# BT_1074 (OMP_b-brl domain-containing protein), Bacteroides thetaiotaomicron

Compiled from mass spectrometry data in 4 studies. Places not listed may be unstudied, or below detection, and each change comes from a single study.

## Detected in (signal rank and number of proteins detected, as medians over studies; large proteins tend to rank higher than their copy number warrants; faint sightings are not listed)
cultured cells | #670 of 2100 (2 studies, 420 to 930)
cultured cells (Bacteroides thetaiotaomicron with Agathobacter rectalis) | #670 of 2000 (1 study)

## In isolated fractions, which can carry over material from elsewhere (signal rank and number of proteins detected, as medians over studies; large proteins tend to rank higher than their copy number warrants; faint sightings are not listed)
cultured cells, membranes | #280 of 3200 (1 study)
cultured cells, outer membrane vesicles | #170 of 760 (1 study)

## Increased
Bacteroides thetaiotaomicron grown anaerobically in mGAM medium | co-culture with Agathobacter rectalis vs mono-culture | 1.6× (n=4)

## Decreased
outer membrane vesicles from cultures of Bacteroides thetaiotaomicron VPI-5482 | glucose-6-phosphate dehydrogenase (BT1221) deletion vs wild type | 3.4× (n=5)
whole cells of Bacteroides thetaiotaomicron VPI-5482 | BT1221 (G6PDH) deletion vs wild type | 6.6× (n=6)
whole cells of Bacteroides thetaiotaomicron VPI-5482 | rokA (glucokinase) deletion vs wild type | 14× (n=5)
whole cells of Bacteroides thetaiotaomicron VPI-5482 | rokA deletion in ppGpp0 background vs ppGpp0 alone | 3.6× (n=6)